**H(+)-transporting two-sector ATPase (atp8) in Glycine max**

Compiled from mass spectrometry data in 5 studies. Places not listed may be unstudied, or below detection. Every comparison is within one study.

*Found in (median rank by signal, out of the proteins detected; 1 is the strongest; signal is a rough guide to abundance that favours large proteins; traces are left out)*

root [#1000 of 5500 (1 study)]
leaf [#1600 of 4500 (2 studies, 1000 to 2100)]
radicle [#1800 of 3100 (1 study)]
alternative protein food [#2200 of 4300 (1 study)]